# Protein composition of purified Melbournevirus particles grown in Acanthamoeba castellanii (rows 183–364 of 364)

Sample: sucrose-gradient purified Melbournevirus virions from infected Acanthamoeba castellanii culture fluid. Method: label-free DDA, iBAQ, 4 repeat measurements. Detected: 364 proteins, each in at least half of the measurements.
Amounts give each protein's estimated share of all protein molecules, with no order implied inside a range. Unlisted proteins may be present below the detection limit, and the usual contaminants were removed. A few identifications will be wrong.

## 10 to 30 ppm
{"gene name": "ACA1_033720", "protein": "Secreted protein", "matched species": "Acanthamoeba castellanii"}
{"gene name": "ACA1_034510", "protein": "Rho family, small GTP binding protein Rac3, putative", "matched species": "Acanthamoeba castellanii"}
{"gene name": "ACA1_060630", "protein": "4Fe4S ferredoxin iron-sulfur binding domain containing protein", "matched species": "Acanthamoeba castellanii"}
{"gene name": "ACA1_067450", "protein": "Uncharacterized protein", "matched species": "Acanthamoeba castellanii"}
{"gene name": "ACA1_097600", "protein": "linoleate 8R-lipoxygenase", "matched species": "Acanthamoeba castellanii"}
{"gene name": "ACA1_115160", "protein": "HMG (High mobility group) box domain containing protein", "matched species": "Acanthamoeba castellanii"}
{"gene name": "ACA1_126680", "protein": "Ras-related protein Rab", "matched species": "Acanthamoeba castellanii"}
{"gene name": "ACA1_152960", "protein": "malate dehydrogenase", "matched species": "Acanthamoeba castellanii"}
{"gene name": "ACA1_182800", "protein": "PXMP2/4 family protein 3, putative", "matched species": "Acanthamoeba castellanii"}
{"gene name": "ACA1_203630", "protein": "Uncharacterized protein", "matched species": "Acanthamoeba castellanii"}
{"gene name": "ACA1_215460", "protein": "Peptidyl-prolyl cis-trans isomerase", "matched species": "Acanthamoeba castellanii"}
{"gene name": "ACA1_259510", "protein": "thioredoxin-dependent peroxiredoxin", "matched species": "Acanthamoeba castellanii"}
{"gene name": "ACA1_260080", "protein": "GAMMA CA3 (GAMMA CARBONIC ANHYDRASE 3), putative", "matched species": "Acanthamoeba castellanii"}
{"gene name": "ACA1_278610", "protein": "MC family transporter: phosphate, putative", "matched species": "Acanthamoeba castellanii"}
{"gene name": "ACA1_331710", "protein": "Autophagy-related protein 27", "matched species": "Acanthamoeba castellanii"}
{"gene name": "ACA1_359580", "protein": "EGFlike domain containing protein", "matched species": "Acanthamoeba castellanii"}
{"gene name": "ACA1_366260", "protein": "Carboxypeptidase", "matched species": "Acanthamoeba castellanii"}
{"gene name": "MEL_024", "protein": "Uncharacterized protein", "matched species": "Melbournevirus"}
{"gene name": "MEL_035c", "protein": "Uncharacterized protein", "matched species": "Melbournevirus"}
{"gene name": "MEL_040", "protein": "Uncharacterized protein", "matched species": "Melbournevirus"}
{"gene name": "MEL_139", "protein": "Uncharacterized protein", "matched species": "Melbournevirus"}
{"gene name": "MEL_190", "protein": "Proliferating cell nuclear antigen", "matched species": "Melbournevirus"}
{"gene name": "MEL_262", "protein": "Uncharacterized protein", "matched species": "Melbournevirus"}
{"gene name": "MEL_329", "protein": "Uncharacterized protein", "matched species": "Melbournevirus"}
{"gene name": "MEL_347", "protein": "Zinc finger protein", "matched species": "Melbournevirus"}

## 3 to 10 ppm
{"gene": "ACA1_001870", "name": "Histone cluster 1, H2bb, putative", "matched species": "Acanthamoeba castellanii"}
{"gene": "ACA1_023810", "name": "Eukaryotic translation initiation factor 5A", "matched species": "Acanthamoeba castellanii"}
{"gene": "ACA1_025540", "name": "Uncharacterized protein", "matched species": "Acanthamoeba castellanii"}
{"gene": "ACA1_037460", "name": "Ubiquinolcytochrome c reductase complex 14 kDa protein", "matched species": "Acanthamoeba castellanii"}
{"gene": "ACA1_044710", "name": "non-specific serine/threonine protein kinase", "matched species": "Acanthamoeba castellanii"}
{"gene": "ACA1_054190", "name": "Rasrelated protein ralB-B, putative", "matched species": "Acanthamoeba castellanii"}
{"gene": "ACA1_064980", "name": "Uncharacterized protein", "matched species": "Acanthamoeba castellanii"}
{"gene": "ACA1_066000", "name": "Arp2/3 complex 34 kDa subunit", "matched species": "Acanthamoeba castellanii"}
{"gene": "ACA1_070350", "name": "Enoyl-[acyl-carrier-protein] reductase, mitochondrial", "matched species": "Acanthamoeba castellanii"}
{"gene": "ACA1_074580", "name": "Ras-related protein Rab-7A", "matched species": "Acanthamoeba castellanii"}
{"gene": "ACA1_080680", "name": "Tubulin beta chain", "matched species": "Acanthamoeba castellanii"}
{"gene": "ACA1_084830", "name": "Calcium-regulated actin-bundling protein C-terminal domain-containing protein", "matched species": "Acanthamoeba castellanii"}
{"gene": "ACA1_087670", "name": "Peptidase M16 family protein", "matched species": "Acanthamoeba castellanii"}
{"gene": "ACA1_091390", "name": "Ras family GTPase", "matched species": "Acanthamoeba castellanii"}
{"gene": "ACA1_091670", "name": "S-adenosylmethionine synthase", "matched species": "Acanthamoeba castellanii"}
{"gene": "ACA1_095080", "name": "Fimbrin", "matched species": "Acanthamoeba castellanii"}
{"gene": "ACA1_096350", "name": "Cystatin, putative", "matched species": "Acanthamoeba castellanii"}
{"gene": "ACA1_108230", "name": "Uncharacterized protein", "matched species": "Acanthamoeba castellanii"}
{"gene": "ACA1_124240", "name": "Transmembrane protein", "matched species": "Acanthamoeba castellanii"}
{"gene": "ACA1_128510", "name": "Chaperonin GroL, putative", "matched species": "Acanthamoeba castellanii"}
{"gene": "ACA1_143330", "name": "Calcium-regulated actin-bundling protein C-terminal domain-containing protein", "matched species": "Acanthamoeba castellanii"}
{"gene": "ACA1_144890", "name": "Phosphoenolpyruvate phosphomutase", "matched species": "Acanthamoeba castellanii"}
{"gene": "ACA1_149260", "name": "Actin-related protein 2/3 complex subunit 3", "matched species": "Acanthamoeba castellanii"}
{"gene": "ACA1_158030", "name": "Doublecortin domain-containing protein", "matched species": "Acanthamoeba castellanii"}
{"gene": "ACA1_164060", "name": "Uncharacterized protein", "matched species": "Acanthamoeba castellanii"}
{"gene": "ACA1_164810", "name": "Choice-of-anchor A domain-containing protein", "matched species": "Acanthamoeba castellanii"}
{"gene": "ACA1_165210", "name": "Ras subfamily protein", "matched species": "Acanthamoeba castellanii"}
{"gene": "ACA1_168940", "name": "Uncharacterized protein", "matched species": "Acanthamoeba castellanii"}
{"gene": "ACA1_174340", "name": "Actin-related protein 2", "matched species": "Acanthamoeba castellanii"}
{"gene": "ACA1_176140", "name": "PH domain containing protein", "matched species": "Acanthamoeba castellanii"}
{"gene": "ACA1_178240", "name": "Fasciclin domain containing protein", "matched species": "Acanthamoeba castellanii"}
{"gene": "ACA1_187750", "name": "Chorismate mutase subfamily protein", "matched species": "Acanthamoeba castellanii"}
{"gene": "ACA1_198390", "name": "Uncharacterized protein", "matched species": "Acanthamoeba castellanii"}
{"gene": "ACA1_198710", "name": "14-3-3 domain-containing protein", "matched species": "Acanthamoeba castellanii"}
{"gene": "ACA1_200360", "name": "Leucine rich repeat domain containing protein", "matched species": "Acanthamoeba castellanii"}
{"gene": "ACA1_204010", "name": "RAC GTPase", "matched species": "Acanthamoeba castellanii"}
{"gene": "ACA1_223330", "name": "Peptidase S8 and S53 subtilisin kexin sedolisin, putative", "matched species": "Acanthamoeba castellanii"}
{"gene": "ACA1_224400", "name": "TolAlike protein", "matched species": "Acanthamoeba castellanii"}
{"gene": "ACA1_227830", "name": "PhoPQactivated pathogenicity-related protein-like protein, putative", "matched species": "Acanthamoeba castellanii"}
{"gene": "ACA1_234030", "name": "Fascin subfamily protein", "matched species": "Acanthamoeba castellanii"}
{"gene": "ACA1_234170", "name": "Outer membrane protein, OMP85 family", "matched species": "Acanthamoeba castellanii"}
{"gene": "ACA1_234280", "name": "Uncharacterized protein", "matched species": "Acanthamoeba castellanii"}
{"gene": "ACA1_251620", "name": "Uncharacterized protein", "matched species": "Acanthamoeba castellanii"}
{"gene": "ACA1_260020", "name": "Coronin", "matched species": "Acanthamoeba castellanii"}
{"gene": "ACA1_264680", "name": "non-specific serine/threonine protein kinase", "matched species": "Acanthamoeba castellanii"}
{"gene": "ACA1_265330", "name": "F-actin-capping protein subunit alpha", "matched species": "Acanthamoeba castellanii"}
{"gene": "ACA1_277350", "name": "p53 inducible protein", "matched species": "Acanthamoeba castellanii"}
{"gene": "ACA1_291550", "name": "Prohibitin", "matched species": "Acanthamoeba castellanii"}
{"gene": "ACA1_296310", "name": "Cysteine proteinase, putative", "matched species": "Acanthamoeba castellanii"}
{"gene": "ACA1_324040", "name": "Carrier superfamily protein", "matched species": "Acanthamoeba castellanii"}
{"gene": "ACA1_325510", "name": "Actin bundling protein", "matched species": "Acanthamoeba castellanii"}
{"gene": "ACA1_333210", "name": "F-actin-capping protein subunit beta", "matched species": "Acanthamoeba castellanii"}
{"gene": "ACA1_358620", "name": "Sel1like, putative", "matched species": "Acanthamoeba castellanii"}
{"gene": "ACA1_361220", "name": "EF hand domain containing protein", "matched species": "Acanthamoeba castellanii"}
{"gene": "ACA1_368070", "name": "Uncharacterized protein", "matched species": "Acanthamoeba castellanii"}
{"gene": "ACA1_368560", "name": "Protein kinase domain containing protein", "matched species": "Acanthamoeba castellanii"}
{"gene": "ACA1_376720", "name": "Cysteine-rich protein 1", "matched species": "Acanthamoeba castellanii"}
{"gene": "ACA1_384320", "name": "lysozyme", "matched species": "Acanthamoeba castellanii"}
{"gene": "ACA1_391200", "name": "N-acetylglucosaminylphosphatidylinositol deacetylase", "matched species": "Acanthamoeba castellanii"}
{"gene": "ACA1_399900", "name": "Universal stress domain containing protein", "matched species": "Acanthamoeba castellanii"}
{"gene": "MEL_013", "name": "Uncharacterized protein", "matched species": "Melbournevirus"}
{"gene": "MEL_023", "name": "Helicase", "matched species": "Melbournevirus"}
{"gene": "MEL_058", "name": "Zinc finger protein", "matched species": "Melbournevirus"}
{"gene": "MEL_060", "name": "DNA ligase", "matched species": "Melbournevirus"}
{"gene": "MEL_107", "name": "Serine/threonine protein kinase", "matched species": "Melbournevirus"}
{"gene": "MEL_138", "name": "Uncharacterized protein", "matched species": "Melbournevirus"}
{"gene": "MEL_141", "name": "", "matched species": "Melbournevirus"}
{"gene": "MEL_251", "name": "Uncharacterized protein", "matched species": "Melbournevirus"}
{"gene": "MEL_288", "name": "p-loop ATPase/GTPase", "matched species": "Melbournevirus"}

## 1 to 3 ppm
{"gene name": "ACA1_002500", "description": "Uncharacterized protein", "organism": "Acanthamoeba castellanii"}
{"gene name": "ACA1_012040", "description": "LIM domain containing protein", "organism": "Acanthamoeba castellanii"}
{"gene name": "ACA1_018760", "description": "Cell cycle control protein", "organism": "Acanthamoeba castellanii"}
{"gene name": "ACA1_036420", "description": "Calponin domain containing protein", "organism": "Acanthamoeba castellanii"}
{"gene name": "ACA1_037930", "description": "Uncharacterized protein", "organism": "Acanthamoeba castellanii"}
{"gene name": "ACA1_046460", "description": "ABC2 type transporter superfamily protein", "organism": "Acanthamoeba castellanii"}
{"gene name": "ACA1_051870", "description": "non-specific serine/threonine protein kinase", "organism": "Acanthamoeba castellanii"}
{"gene name": "ACA1_054200", "description": "Adenosylhomocysteinase", "organism": "Acanthamoeba castellanii"}
{"gene name": "ACA1_057940", "description": "Alpha-mannosidase", "organism": "Acanthamoeba castellanii"}
{"gene name": "ACA1_058790", "description": "Rab GDP dissociation inhibitor", "organism": "Acanthamoeba castellanii"}
{"gene name": "ACA1_063060", "description": "Ras family GTP-binding protein YPT1", "organism": "Acanthamoeba castellanii"}
{"gene name": "ACA1_063120", "description": "3-hydroxy-3-methylglutaryl coenzyme A reductase", "organism": "Acanthamoeba castellanii"}
{"gene name": "ACA1_068360", "description": "Dual specificity protein kinase", "organism": "Acanthamoeba castellanii"}
{"gene name": "ACA1_068670", "description": "Dihydrolipoyl dehydrogenase", "organism": "Acanthamoeba castellanii"}
{"gene name": "ACA1_070630", "description": "Rasrelated protein ORAB-1, putative", "organism": "Acanthamoeba castellanii"}
{"gene name": "ACA1_075290", "description": "rRNA pseudouridine synthase, putative", "organism": "Acanthamoeba castellanii"}
{"gene name": "ACA1_080670", "description": "non-specific serine/threonine protein kinase", "organism": "Acanthamoeba castellanii"}
{"gene name": "ACA1_089150", "description": "Vacuolar proton ATPase, putative", "organism": "Acanthamoeba castellanii"}
{"gene name": "ACA1_093560", "description": "Frizzled/Smoothened family membrane region protein", "organism": "Acanthamoeba castellanii"}
{"gene name": "ACA1_098160", "description": "ABC transporter, ATPbinding domain containing protein", "organism": "Acanthamoeba castellanii"}
{"gene name": "ACA1_100080", "description": "NAD-dependent epimerase/dehydratase family protein", "organism": "Acanthamoeba castellanii"}
{"gene name": "ACA1_101080", "description": "Purple acid phosphatase", "organism": "Acanthamoeba castellanii"}
{"gene name": "ACA1_109720", "description": "Calponin domain containing protein", "organism": "Acanthamoeba castellanii"}
{"gene name": "ACA1_133600", "description": "Gelation factor, putative", "organism": "Acanthamoeba castellanii"}
{"gene name": "ACA1_148480", "description": "I/LWEQ domain containing protein", "organism": "Acanthamoeba castellanii"}
{"gene name": "ACA1_165250", "description": "Succinate dehydrogenase [ubiquinone] iron-sulfur subunit, mitochondrial", "organism": "Acanthamoeba castellanii"}
{"gene name": "ACA1_174240", "description": "Rho guanine dissociation factor isoform 2, putative", "organism": "Acanthamoeba castellanii"}
{"gene name": "ACA1_194910", "description": "Alkaline phosphatase", "organism": "Acanthamoeba castellanii"}
{"gene name": "ACA1_203710", "description": "Uncharacterized protein", "organism": "Acanthamoeba castellanii"}
{"gene name": "ACA1_205990", "description": "Multiple inositol polyphosphate phosphatase 1", "organism": "Acanthamoeba castellanii"}
{"gene name": "ACA1_206000", "description": "Succinate dehydrogenase, cytochrome b556 subunit protein", "organism": "Acanthamoeba castellanii"}
{"gene name": "ACA1_208450", "description": "NAD-dependent epimerase/dehydratase domain-containing protein", "organism": "Acanthamoeba castellanii"}
{"gene name": "ACA1_224340", "description": "Importin beta subunit", "organism": "Acanthamoeba castellanii"}
{"gene name": "ACA1_225920", "description": "Carboxylic ester hydrolase", "organism": "Acanthamoeba castellanii"}
{"gene name": "ACA1_268920", "description": "2-oxoglutarate dehydrogenase, mitochondrial", "organism": "Acanthamoeba castellanii"}
{"gene name": "ACA1_273500", "description": "CBS domain containing protein", "organism": "Acanthamoeba castellanii"}
{"gene name": "ACA1_275770", "description": "Twinfilin", "organism": "Acanthamoeba castellanii"}
{"gene name": "ACA1_280270", "description": "Phospholipase", "organism": "Acanthamoeba castellanii"}
{"gene name": "ACA1_287920", "description": "Leucinerich repeat protein lrrA, putative", "organism": "Acanthamoeba castellanii"}
{"gene name": "ACA1_296920", "description": "Adenylyl cyclase-associated protein", "organism": "Acanthamoeba castellanii"}
{"gene name": "ACA1_309840", "description": "1-aminocyclopropane-1-carboxylate deaminase", "organism": "Acanthamoeba castellanii"}
{"gene name": "ACA1_317170", "description": "Plasma membrane ATPase", "organism": "Acanthamoeba castellanii"}
{"gene name": "ACA1_320800", "description": "Uncharacterized protein", "organism": "Acanthamoeba castellanii"}
{"gene name": "ACA1_321030", "description": "Uncharacterized protein", "organism": "Acanthamoeba castellanii"}
{"gene name": "ACA1_329330", "description": "Uncharacterized protein", "organism": "Acanthamoeba castellanii"}
{"gene name": "ACA1_368430", "description": "Carnitine/acylcarnitine translocase, putative", "organism": "Acanthamoeba castellanii"}
{"gene name": "ACA1_383620", "description": "Leucine rich repeat domain containing protein", "organism": "Acanthamoeba castellanii"}
{"gene name": "ACA1_394860", "description": "PA domain containing protein", "organism": "Acanthamoeba castellanii"}
{"gene name": "MEL_059", "description": "Zinc finger protein", "organism": "Melbournevirus"}
{"gene name": "MEL_175", "description": "Uncharacterized protein", "organism": "Melbournevirus"}
{"gene name": "MEL_180", "description": "Uncharacterized protein", "organism": "Melbournevirus"}
{"gene name": "MEL_293", "description": "Uncharacterized protein", "organism": "Melbournevirus"}
{"gene name": "MEL_393", "description": "Membrane protein", "organism": "Melbournevirus"}
{"gene name": "MIB", "description": "Myosin heavy chain IB", "organism": "Acanthamoeba castellanii"}

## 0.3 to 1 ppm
{"gene name": "ACA1_013500", "protein": "Amidohydrolase", "matched species": "Acanthamoeba castellanii"}
{"gene name": "ACA1_033610", "protein": "Sortilin, putative", "matched species": "Acanthamoeba castellanii"}
{"gene name": "ACA1_045440", "protein": "ABC2 type transporter, putative", "matched species": "Acanthamoeba castellanii"}
{"gene name": "ACA1_054570", "protein": "non-specific serine/threonine protein kinase", "matched species": "Acanthamoeba castellanii"}
{"gene name": "ACA1_101060", "protein": "Inosineuridine preferring nucleoside hydrolase family protein", "matched species": "Acanthamoeba castellanii"}
{"gene name": "ACA1_113580", "protein": "GTP binding protein", "matched species": "Acanthamoeba castellanii"}
{"gene name": "ACA1_125970", "protein": "SH3 domain containing protein", "matched species": "Acanthamoeba castellanii"}
{"gene name": "ACA1_165810", "protein": "Amidohydrolase domain containing protein", "matched species": "Acanthamoeba castellanii"}
{"gene name": "ACA1_180800", "protein": "Nucleolar protein 56", "matched species": "Acanthamoeba castellanii"}
{"gene name": "ACA1_184400", "protein": "ABC2 type transporter superfamily protein", "matched species": "Acanthamoeba castellanii"}
{"gene name": "ACA1_214640", "protein": "5-methyltetrahydropteroyltriglutamate--homocysteine S-methyltransferase", "matched species": "Acanthamoeba castellanii"}
{"gene name": "ACA1_218470", "protein": "Rasrelated protein Rab-21, putative", "matched species": "Acanthamoeba castellanii"}
{"gene name": "ACA1_220140", "protein": "Eukaryotic translation elongation factor 2, putative", "matched species": "Acanthamoeba castellanii"}
{"gene name": "ACA1_224360", "protein": "Multifunctional fusion protein", "matched species": "Acanthamoeba castellanii"}
{"gene name": "ACA1_232820", "protein": "Vinculin", "matched species": "Acanthamoeba castellanii"}
{"gene name": "ACA1_244890", "protein": "Uncharacterized protein", "matched species": "Acanthamoeba castellanii"}
{"gene name": "ACA1_248220", "protein": "beta-glucosidase", "matched species": "Acanthamoeba castellanii"}
{"gene name": "ACA1_309480", "protein": "CMF receptor CMFR1, putative", "matched species": "Acanthamoeba castellanii"}
{"gene name": "ACA1_362550", "protein": "methylmalonate-semialdehyde dehydrogenase (CoA acylating)", "matched species": "Acanthamoeba castellanii"}
{"gene name": "ACA1_382370", "protein": "alpha-glucosidase", "matched species": "Acanthamoeba castellanii"}
{"gene name": "ACA1_382580", "protein": "LBP / BPI / CETP family, Cterminal domain containing protein", "matched species": "Acanthamoeba castellanii"}
{"gene name": "ACA1_399790", "protein": "Lecithin:cholesterol acyltransferase", "matched species": "Acanthamoeba castellanii"}
{"gene name": "MEL_034", "protein": "T5orf172 domain-containing protein", "matched species": "Melbournevirus"}
{"gene name": "MEL_154", "protein": "DNA topoisomerase 2", "matched species": "Melbournevirus"}
{"gene name": "MEL_213", "protein": "Uncharacterized protein", "matched species": "Melbournevirus"}
{"gene name": "MEL_248", "protein": "NUDIX hydrolase", "matched species": "Melbournevirus"}

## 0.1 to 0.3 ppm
{"gene": "ACA1_217370", "protein name": "Adaptorrelated protein complex 1, beta 1 subunit, isoform 2, putative"}
{"gene": "ACA1_265440", "protein name": "Myosin VIIa, putative"}

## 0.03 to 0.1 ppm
{"id": "ACA1_026990", "protein name": "ABC2 type transporter superfamily protein"}
{"id": "ACA1_260100", "protein name": "Gtpase-activator protein for Ras family gtpase"}
{"id": "ACA1_283300", "protein name": "Domain found in dishevelled, egl10, and pleckstrin domain containing protein"}
{"id": "P05659", "protein name": "Myosin-2 heavy chain, non muscle"}
{"id": "P47808", "protein name": "High molecular weight form of myosin-1"}

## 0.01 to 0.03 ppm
{"gene name": "ACA1_068190", "description": "Dual specificity protein kinase"}